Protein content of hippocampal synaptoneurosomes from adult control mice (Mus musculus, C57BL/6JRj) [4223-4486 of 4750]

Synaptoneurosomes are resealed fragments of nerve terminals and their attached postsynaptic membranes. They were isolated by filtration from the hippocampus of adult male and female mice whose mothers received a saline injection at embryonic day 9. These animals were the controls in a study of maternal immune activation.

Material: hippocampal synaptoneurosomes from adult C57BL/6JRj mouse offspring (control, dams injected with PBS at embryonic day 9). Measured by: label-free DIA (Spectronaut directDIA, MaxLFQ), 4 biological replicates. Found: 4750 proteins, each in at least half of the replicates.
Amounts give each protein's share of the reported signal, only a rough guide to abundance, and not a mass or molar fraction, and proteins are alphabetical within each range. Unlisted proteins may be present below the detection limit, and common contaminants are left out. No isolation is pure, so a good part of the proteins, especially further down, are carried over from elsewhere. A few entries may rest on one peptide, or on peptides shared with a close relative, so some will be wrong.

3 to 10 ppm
Gene name	Protein id	Protein name	Annotated in
Aars2	Q14CH7	Alanine--tRNA ligase, mitochondrial	mitochondrion
Abca1	P41233	Phospholipid-transporting ATPase ABCA1	cell membrane and endosome
Abca3	Q8R420	Phospholipid-transporting ATPase ABCA3	endosome and multivesicular body membrane
Abhd5	Q9DBL9	1-acylglycerol-3-phosphate O-acyltransferase ABHD5	cytoplasm and lipid droplet
Abtb3	Q6GQW0	Ankyrin repeat- and BTB/POZ domain-containing protein 3	membrane
Acbd6	Q9D061	Acyl-CoA-binding domain-containing protein 6	cytoplasm and nucleus
Acyp2	P56375	Acylphosphatase-2	
Adam15	O88839	Disintegrin and metalloproteinase domain-containing protein 15	endomembrane system and cell junction
Adhfe1	Q8R0N6	Hydroxyacid-oxoacid transhydrogenase, mitochondrial	mitochondrion
Adprh	P54923	ADP-ribosylhydrolase ARH1	
Ago1	Q8CJG1	Protein argonaute-1	cytoplasm and p-body
Ajap1	A2ALI5	Adherens junction-associated protein 1	basolateral cell membrane and apical cell membrane
Aktip	Q64362	AKT-interacting protein	cytoplasm and cell membrane
Amotl1	Q9D4H4	Angiomotin-like protein 1	cell junction and tight junction
Amt	Q8CFA2	Aminomethyltransferase, mitochondrial	mitochondrion
Arfrp1	Q8BXL7	ADP-ribosylation factor-related protein 1	Golgi
Arhgef25	Q9CWR0	Rho guanine nucleotide exchange factor 25	cytoplasm and myofibril
Arih1	Q9Z1K5	E3 ubiquitin-protein ligase ARIH1	cytoplasm and nucleus
Armt1	A6H630	Damage-control phosphatase ARMT1	
Arsa	P50428	Arylsulfatase A	endoplasmic reticulum and lysosome
Brinp2	Q6DFY8	BMP/retinoic acid-inducible neural-specific protein 2	secreted
Bub3	Q9WVA3	Mitotic checkpoint protein BUB3	nucleus and chromosome
Ca10	P61215	Carbonic anhydrase-related protein 10	
Camk1	Q91YS8	Calcium/calmodulin-dependent protein kinase type 1	cytoplasm and nucleus
Card19	Q9D1I2	Caspase recruitment domain-containing protein 19	endoplasmic reticulum and mitochondrion
Carmil3	Q3UFQ8	Capping protein, Arp2/3 and myosin-I linker protein 3	cytoplasm and cell membrane
Castor2	Q8CAB8	Cytosolic arginine sensor for mTORC1 subunit 2	cytoplasm and cytosol
Ccdc28b	Q8CEG5	Coiled-coil domain-containing protein 28B	cytoplasm and cytoskeleton
Ccdc50	Q810U5	Coiled-coil domain-containing protein 50	cytoplasm
Cd59a	O55186	CD59A glycoprotein	cell membrane and secreted
Cdc26	Q99JP4	Anaphase-promoting complex subunit CDC26	nucleus
Cdc42ep1	Q91W92	Cdc42 effector protein 1	endomembrane system and cytoplasm
Cdc5l	Q6A068	Cell division cycle 5-like protein	nucleus and cytoplasm
Clmp	Q8R373	CXADR-like membrane protein	cell junction and tight junction
Cluh	Q5SW19	Clustered mitochondria protein homolog	cytoplasm and cytoplasmic granule
Cmip	Q9D486	C-Maf-inducing protein	nucleus and cytoplasm
Cog5	Q8C0L8	Conserved oligomeric Golgi complex subunit 5	cytoplasm and cytosol
Col1a2	Q01149	Collagen alpha-2(I) chain	secreted and extracellular space
Cox4i2	Q91W29	Cytochrome c oxidase subunit 4 isoform 2, mitochondrial	mitochondrion
Cpne2	P59108	Copine-2	cytoplasm and nucleus
Cpne3	Q8BT60	Copine-3	nucleus and cytoplasm
Crbn	Q8C7D2	Protein cereblon	cytoplasm and nucleus
Crppa	Q5RJG7	D-ribitol-5-phosphate cytidylyltransferase	cytoplasm and cytosol
Crybb1	Q9WVJ5	Beta-crystallin B1	
Csmd3	Q80T79	CUB and sushi domain-containing protein 3	cell membrane
Ctnna3	Q65CL1	Catenin alpha-3	cytoplasm and cytoskeleton
Ctu2	Q3U308	Cytoplasmic tRNA 2-thiolation protein 2	cytoplasm
Cul4a	Q3TCH7	Cullin-4A	
Ddc	O88533	Aromatic-L-amino-acid decarboxylase	
Dennd4b	Q3U1Y4	DENN domain-containing protein 4B	Golgi
Dipk1b	Q99ML4	Divergent protein kinase domain 1B	endoplasmic reticulum
Dpp7	Q9ET22	Dipeptidyl peptidase 2	lysosome and cytoplasmic vesicle
Drd5	Q8BLD9	D(1B) dopamine receptor	cell membrane
Dvl1	P51141	Segment polarity protein dishevelled homolog DVL-1	cell membrane and cytoplasm
Dynlt3	P56387	Dynein light chain Tctex-type 3	nucleus and cytoplasm
Eefsec	Q9JHW4	Selenocysteine-specific elongation factor	cytoplasm and nucleus
Eif1	P48024	Eukaryotic translation initiation factor 1	cytoplasm
Eif4a3	Q91VC3	Eukaryotic initiation factor 4A-III	nucleus and cytoplasm
Enoph1	Q8BGB7	Enolase-phosphatase E1	cytoplasm and nucleus
Entrep2	Q6A044	Protein ENTREP2	membrane
Eny2	Q9JIX0	Transcription and mRNA export factor ENY2	nucleus and nucleoplasm
Eppk1	Q8R0W0	Epiplakin	cytoplasm and cytoskeleton
Evi2a	P20934	Protein EVI2A	membrane
Exoc3l4	Q6DIA2	Exocyst complex component 3-like protein 4	
Fbl	P35550	rRNA 2'-O-methyltransferase fibrillarin	nucleus and nucleolus
Fbxo21	Q8VDH1	F-box only protein 21	
Fgd4	Q91ZT5	FYVE, RhoGEF and PH domain-containing protein 4	cytoplasm and cytoskeleton
Fgg	Q8VCM7	Fibrinogen gamma chain	secreted
Fibp	Q9JI19	Acidic fibroblast growth factor intracellular-binding protein	nucleus and endomembrane system
Fkbp5	Q64378	Peptidyl-prolyl cis-trans isomerase FKBP5	cytoplasm and nucleus
Folr1	P35846	Folate receptor alpha	cell membrane and apical cell membrane
Frmd5	Q6P5H6	FERM domain-containing protein 5	cell junction and adherens junction
Frmpd4	A2AFR3	FERM and PDZ domain-containing protein 4	cell projection and dendritic spine
Frs3	Q91WJ0	Fibroblast growth factor receptor substrate 3	membrane
Gcat	O88986	2-amino-3-ketobutyrate coenzyme A ligase, mitochondrial	mitochondrion and nucleus
Gldc	Q91W43	Glycine dehydrogenase (decarboxylating), mitochondrial	mitochondrion
Glrx2	Q923X4	Glutaredoxin-2, mitochondrial	mitochondrion and nucleus
Gmpr2	Q99L27	GMP reductase 2	
Golga1	Q9CW79	Golgin subfamily A member 1	Golgi and cytoplasmic vesicle
Golga3	P55937	Golgin subfamily A member 3	cytoplasm and Golgi
Gpr107	Q8BUV8	Protein GPR107	cell membrane and Golgi
Grid1	Q61627	Glutamate receptor ionotropic, delta-1	postsynaptic cell membrane
Grk3	Q3UYH7	G protein-coupled receptor kinase 3	postsynapse and presynapse
Gtf3c1	Q8K284	General transcription factor 3C polypeptide 1	nucleus
Gys1	Q9Z1E4	Glycogen [starch] synthase, muscle	
Haghl	Q9DB32	Hydroxyacylglutathione hydrolase-like protein	
Hdac5	Q9Z2V6	Histone deacetylase 5	nucleus and cytoplasm
Hecw1	Q8K4P8	E3 ubiquitin-protein ligase HECW1	cytoplasm
Herc2	Q4U2R1	E3 ubiquitin-protein ligase HERC2	cytoplasm and cytoskeleton
Hivep2	Q3UHF7	Transcription factor HIVEP2	nucleus
Hnmt	Q91VF2	Histamine N-methyltransferase	cytoplasm
Hnrnpc	Q9Z204	Heterogeneous nuclear ribonucleoproteins C1/C2	nucleus
Hs2st1	Q8R3H7	Heparan sulfate 2-O-sulfotransferase 1	Golgi
Hspg2	Q05793	Basement membrane-specific heparan sulfate proteoglycan core protein	secreted and extracellular space
Ift22	Q9DAI2	Intraflagellar transport protein 22 homolog	cell projection and cilium
Igbp1	Q61249	Immunoglobulin-binding protein 1	cytoplasm
Ilf2	Q9CXY6	Interleukin enhancer-binding factor 2	nucleus and nucleolus
Katnb1	Q8BG40	Katanin p80 WD40 repeat-containing subunit B1	cytoplasm and cytoskeleton
Kcnk1	O08581	Potassium channel subfamily K member 1	cell membrane and recycling endosome
Kcnmb4	Q9JIN6	Calcium-activated potassium channel subunit beta-4	membrane
Khdrbs1	Q60749	KH domain-containing, RNA-binding, signal transduction-associated protein 1	nucleus and cytoplasm
Khsrp	Q3U0V1	Far upstream element-binding protein 2	nucleus and cytoplasm
Kif21b	Q9QXL1	Kinesin-like protein KIF21B	cytoplasm and cytoskeleton
Kif5a	P33175	Kinesin heavy chain isoform 5A	cytoplasm and perinuclear region
Kifc2	O08672	Kinesin-like protein KIFC2	cytoplasm and cytoskeleton
Kirrel3	Q8BR86	Kin of IRRE-like protein 3	cell membrane and cell projection
Klhl22	Q99JN2	Kelch-like protein 22	cytoplasm and cytosol
Kndc1	Q0KK55	Kinase non-catalytic C-lobe domain-containing protein 1	cell projection and dendrite
Kti12	Q9D1R2	Protein KTI12 homolog	
Lcp1	Q61233	Plastin-2	cytoplasm and cytoskeleton
Leprotl1	Q9CQ74	Leptin receptor overlapping transcript-like 1	membrane
Lias	Q99M04	Lipoyl synthase, mitochondrial	mitochondrion
Limd2	Q8BGB5	LIM domain-containing protein 2	cytoplasm and nucleus
Limk1	P53668	LIM domain kinase 1	cytoplasm and nucleus
Lims1	Q99JW4	LIM and senescent cell antigen-like-containing domain protein 1	cell junction and focal adhesion
Lingo3	Q6GQU6	Leucine-rich repeat and immunoglobulin-like domain-containing nogo receptor-interacting protein 3	membrane
Lpcat1	Q3TFD2	Lysophosphatidylcholine acyltransferase 1	endoplasmic reticulum and Golgi
Lrp4	Q8VI56	Low-density lipoprotein receptor-related protein 4	cell membrane
Lrrc49	Q91YK0	Leucine-rich repeat-containing protein 49	cytoplasm and cytoskeleton
Lrrc8d	Q8BGR2	Volume-regulated anion channel subunit LRRC8D	cell membrane and endoplasmic reticulum
Lrsam1	Q80ZI6	E3 ubiquitin-protein ligase LRSAM1	cytoplasm
Lypd6	Q8BPP5	Ly6/PLAUR domain-containing protein 6	secreted and cytoplasm
Macroh2a1	Q9QZQ8	Core histone macro-H2A.1	nucleus and chromosome
Maea	Q4VC33	E3 ubiquitin-protein transferase MAEA	cytoplasm and nucleus
Map9	Q3TRR0	Microtubule-associated protein 9	cytoplasm and cytoskeleton
Mboat2	Q8R3I2	Membrane-bound glycerophospholipid O-acyltransferase 2	endoplasmic reticulum
Metap1	Q8BP48	Methionine aminopeptidase 1	cytoplasm
Micall1	Q8BGT6	MICAL-like protein 1	recycling endosome membrane and late endosome membrane
Mix23	Q8R3Q6	Protein MIX23	
Mms19	Q9D071	MMS19 nucleotide excision repair protein homolog	nucleus and cytoplasm
Mpv17l2	Q8VIK2	Mpv17-like protein 2	membrane and mitochondrion
Mrpl54	Q9CPW3	Large ribosomal subunit protein mL54	mitochondrion
Mrps18a	Q99N85	Large ribosomal subunit protein mL66	mitochondrion
Mt1	P02802	Metallothionein-1	
Mtmr12	Q80TA6	Myotubularin-related protein 12	cytoplasm and sarcoplasmic reticulum
Mtmr6	Q8VE11	Phosphatidylinositol-3,5-bisphosphate 3-phosphatase MTMR6	cytoplasm and endoplasmic reticulum
Mtnd4l	P03903	NADH-ubiquinone oxidoreductase chain 4L	mitochondrion
Mvb12b	Q6KAU4	Multivesicular body subunit 12B	endosome and late endosome membrane
Myl4	P09541	Myosin light chain 4	
Naa35	Q6PHQ8	N-alpha-acetyltransferase 35, NatC auxiliary subunit	cytoplasm
Naaa	Q9D7V9	N-acylethanolamine-hydrolyzing acid amidase	lysosome and membrane
Nap1l5	Q9JJF0	Nucleosome assembly protein 1-like 5	nucleus
Neurl4	Q5NCX5	Neuralized-like protein 4	cytoplasm and cytoskeleton
Ngly1	Q9JI78	Peptide-N(4)-(N-acetyl-beta-glucosaminyl)asparagine amidase	cytoplasm
Noct	O35710	Nocturnin	cytoplasm and nucleus
Nodal	P43021	Nodal	secreted
Nsg1	Q62092	Neuronal vesicle trafficking-associated protein 1	membrane and Golgi
Nudt17	Q9CWD3	m7GpppN-mRNA hydrolase NUDT17	
Numa1	E9Q7G0	Nuclear mitotic apparatus protein 1	nucleus and nucleoplasm
Nup58	Q8R332	Nucleoporin p58/p45	nucleus and nuclear pore complex
Olfm2	Q8BM13	Noelin-2	secreted and synapse
Ophn1	Q99J31	Oligophrenin-1	postsynapse and presynapse
Osbpl11	Q8CI95	Oxysterol-binding protein-related protein 11	late endosome membrane and Golgi
Otud6b	Q8K2H2	Deubiquitinase OTUD6B	
Pcdha4/Pcdha9/Pcdha7/…	O88689	Protocadherin alpha-4	cell membrane
Pcsk1	P63239	Neuroendocrine convertase 1	cytoplasmic vesicle and secretory vesicle
Pdcd6	P12815	Programmed cell death protein 6	endoplasmic reticulum and cytoplasmic vesicle
Pde8a	O88502	High affinity cAMP-specific and IBMX-insensitive 3',5'-cyclic phosphodiesterase 8A	
Pdgfra	P26618	Platelet-derived growth factor receptor alpha	cell membrane and cell projection
Pdlim5	Q8CI51	PDZ and LIM domain protein 5	postsynaptic density and presynapse
Pdzd11	Q9CZG9	PDZ domain-containing protein 11	cytoplasm and cell junction
Pex13	Q9D0K1	Peroxisomal membrane protein PEX13	peroxisome
Pfas	Q5SUR0	Phosphoribosylformylglycinamidine synthase	cytoplasm
Phf5a	P83870	PHD finger-like domain-containing protein 5A	nucleus
Pik3r1	P26450	Phosphatidylinositol 3-kinase regulatory subunit alpha	
Pkia	P63248	cAMP-dependent protein kinase inhibitor alpha	
Plaat3	Q8R3U1	Phospholipase A and acyltransferase 3	cell membrane and cytoplasm
Plekhg5	Q66T02	Pleckstrin homology domain-containing family G member 5	cytoplasm and perinuclear region
Pnkd	Q69ZP3	Probable thioesterase PNKD	cell membrane and mitochondrion
Ppp1r2	Q9DCL8	Protein phosphatase inhibitor 2	
Ppp6r1	Q7TSI3	Serine/threonine-protein phosphatase 6 regulatory subunit 1	cytoplasm
Prickle1	Q3U5C7	Prickle-like protein 1	nucleus and cytoplasm
Ptgs1	P22437	Prostaglandin G/H synthase 1	microsome membrane and endoplasmic reticulum
Q91V76	Q91V76	Ester hydrolase C11orf54 homolog	nucleus and cytoplasm
Q9CPS8	Q9CPS8	Small membrane A-kinase anchor protein	cell membrane
Rabggtb	P53612	Geranylgeranyl transferase type-2 subunit beta	
Ranbp6	Q8BIV3	Ran-binding protein 6	cytoplasm and nucleus
Ranbp9	P69566	Ran-binding protein 9	cytoplasm and cell membrane
Rb1cc1	Q9ESK9	RB1-inducible coiled-coil protein 1	nucleus and cytoplasm
Rbsn	Q80Y56	Rabenosyn-5	cell membrane and early endosome membrane
Rcn1	Q05186	Reticulocalbin-1	endoplasmic reticulum
Rem2	Q8VEL9	GTP-binding protein REM 2	cell membrane
Rftn1	Q6A0D4	Raftlin	cell membrane and cytoplasm
Rilpl1	Q9JJC6	RILP-like protein 1	cytoplasm and cytosol
Ripor1	Q68FE6	Rho family-interacting cell polarization regulator 1	cytoplasm and Golgi
Rit2	P70425	GTP-binding protein Rit2	nucleus and cell membrane
Rmc1	Q8VC42	Regulator of MON1-CCZ1 complex	lysosome and late endosome membrane
Rmnd5a	Q80YQ8	E3 ubiquitin-protein ligase RMND5A	nucleus and nucleoplasm
Rnf149	Q3U2C5	E3 ubiquitin-protein ligase RNF149	membrane
Rnf25	Q9QZR0	E3 ubiquitin-protein ligase RNF25	cytoplasm
Rspry1	Q8BVR6	RING finger and SPRY domain-containing protein 1	secreted
S100a16	Q9D708	Protein S100-A16	nucleus and nucleolus
Sar1a	P36536	Small COPII coat GTPase SAR1A	endoplasmic reticulum and Golgi
Scd2/Scd1/Scd4/…	P13011	Stearoyl-CoA desaturase 2	endoplasmic reticulum and microsome membrane
Sec23b	Q9D662	Protein transport protein Sec23B	cytoplasmic vesicle and copii-coated vesicle membrane
Setd3	Q91WC0	Actin-histidine N-methyltransferase	cytoplasm and nucleus
Sgpp1	Q9JI99	Sphingosine-1-phosphate phosphatase 1	endoplasmic reticulum and cell membrane
Sh2b1	Q91ZM2	SH2B adapter protein 1	cytoplasm and membrane
Shb	Q6PD21	SH2 domain-containing adapter protein B	cytoplasm and cell membrane
Shoc2	O88520	Leucine-rich repeat protein SHOC-2	cytoplasm and nucleus
Slc13a3	Q91Y63	Na(+)/dicarboxylate cotransporter 3	cell membrane
Slc25a26	Q5U680	Mitochondrial S-adenosylmethionine carrier protein	mitochondrion
Slc2a6	Q3UDF0	Solute carrier family 2, facilitated glucose transporter member 6	lysosome
Slc30a10	Q3UVU3	Calcium/manganese antiporter SLC30A10	cell membrane and Golgi
Slc30a4	O35149	Probable proton-coupled zinc antiporter SLC30A4	endosome membrane and late endosome membrane
Slc31a1	Q8K211	High affinity copper uptake protein 1	cell membrane and early endosome membrane
Slc35d1	A2AKQ0	Nucleotide sugar transporter SLC35D1	endoplasmic reticulum
Slc35f3	Q1LZI2	Solute carrier family 35 member F3	membrane
Slc38a2	Q8CFE6	Sodium-coupled neutral amino acid symporter 2	cell membrane
Slc4a2	P13808	Anion exchange protein 2	apical cell membrane and basolateral cell membrane
Slc5a3	Q9JKZ2	Sodium/myo-inositol cotransporter	apical cell membrane and basolateral cell membrane
Slc6a6	O35316	Sodium- and chloride-dependent taurine transporter	cell membrane
Slco1c1	Q9ERB5	Solute carrier organic anion transporter family member 1C1	cell membrane
Smarcc2	Q6PDG5	SWI/SNF complex subunit SMARCC2	nucleus
Smcr8	Q3UMB5	Guanine nucleotide exchange protein SMCR8	cytoplasm and nucleus
Smg5	Q6ZPY2	Nonsense-mediated mRNA decay factor SMG5	cytoplasm and nucleus
Snrpf	P62307	Small nuclear ribonucleoprotein F	cytoplasm and cytosol
Snx16	Q8C080	Sorting nexin-16	early endosome membrane and late endosome membrane
Spats2	Q8K1N4	Spermatogenesis-associated serine-rich protein 2	cytoplasm
Speg	Q62407	Striated muscle-specific serine/threonine-protein kinase	nucleus
Spta1	P08032	Spectrin alpha chain, erythrocytic 1	cytoplasm and cytoskeleton
Srd5a3	Q9WUP4	Polyprenal reductase	endoplasmic reticulum
Stambp	Q9CQ26	STAM-binding protein	nucleus and membrane
Stk16	O88697	Serine/threonine-protein kinase 16	cytoplasm and perinuclear region
Surf4	Q64310	Surfeit locus protein 4	endoplasmic reticulum and Golgi
Syap1	Q9D5V6	Synapse-associated protein 1	cytoplasm and perinuclear region
Tagln	P37804	Transgelin	cytoplasm
Taok3	Q8BYC6	Serine/threonine-protein kinase TAO3	cytoplasm and cell membrane
Tcaf1	Q8BNE1	TRPM8 channel-associated factor 1	cell membrane
Timp2	P25785	Metalloproteinase inhibitor 2	secreted
Tmcc3	Q8R310	Transmembrane and coiled-coil domain protein 3	endoplasmic reticulum
Tmem129	Q8K304	E3 ubiquitin-protein ligase TM129	endoplasmic reticulum
Tmem151a	Q6GQT5	Transmembrane protein 151A	endoplasmic reticulum and cell projection
Tmem178a	Q9CZ16	Transmembrane protein 178A	endoplasmic reticulum
Tmem214	Q8BM55	Transmembrane protein 214	endoplasmic reticulum
Tmem278	Q3TYP4	Transmembrane protein 278	membrane
Tmem50b	Q9D1X9	Transmembrane protein 50B	endoplasmic reticulum and Golgi
Tmem63a	Q91YT8	Mechanosensitive cation channel TMEM63A	lysosome and early endosome membrane
Tmem63c	Q8CBX0	Osmosensitive cation channel TMEM63C	endoplasmic reticulum and cell membrane
Tnpo3	Q6P2B1	Transportin-3	nucleus and cytoplasm
Tnrc6b	Q8BKI2	Trinucleotide repeat-containing gene 6B protein	cytoplasm and p-body
Tpgs1	Q99MS8	Tubulin polyglutamylase complex subunit 1	cytoplasm and cytoskeleton
Trappc2l	Q9JME7	Trafficking protein particle complex subunit 2-like protein	cytoplasm and perinuclear region
Trip12	G5E870	E3 ubiquitin-protein ligase TRIP12	nucleus and nucleoplasm
Trpc4	Q9QUQ5	Short transient receptor potential channel 4	cell membrane
Trpc6/Trpc3	Q61143	Short transient receptor potential channel 6	cell membrane
Trpm1	Q2TV84	Transient receptor potential cation channel subfamily M member 1	cell membrane and endoplasmic reticulum
Ttc19	Q8CC21	Tetratricopeptide repeat protein 19, mitochondrial	mitochondrion
Ttc9b	Q9D6E4	Tetratricopeptide repeat protein 9B	
Tyro3	P55144	Tyrosine-protein kinase receptor TYRO3	cell membrane
U2af1l4/U2af1	Q8BGJ9	Splicing factor U2AF 26 kDa subunit	nucleus and cytoplasm
Ube2j1	Q9JJZ4	Ubiquitin-conjugating enzyme E2 J1	endoplasmic reticulum
Ubr3	Q5U430	E3 ubiquitin-protein ligase UBR3	membrane
Unc80	Q8BLN6	Protein unc-80 homolog	cell membrane and cell projection
Uprt	B1AVZ0	Uracil phosphoribosyltransferase homolog	cytoplasm and nucleus
Usp11	Q99K46	Ubiquitin carboxyl-terminal hydrolase 11	nucleus and cytoplasm
Vipas39	Q8BGQ1	Spermatogenesis-defective protein 39 homolog	cytoplasm and cytoplasmic vesicle
Vps26c	O35075	Vacuolar protein sorting-associated protein 26C	endosome
Vstm2b	Q9JME9	V-set and transmembrane domain-containing protein 2B	membrane
Washc5	Q8C2E7	WASH complex subunit 5	cytoplasm and cytosol
Wdr19	Q3UGF1	WD repeat-containing protein 19	cell projection and cilium
Wdr59	Q8C0M0	GATOR2 complex protein WDR59	lysosome
Wrnip1	Q91XU0	ATPase WRNIP1	nucleus and cytoplasm
Wwp2	Q9DBH0	NEDD4-like E3 ubiquitin-protein ligase WWP2	nucleus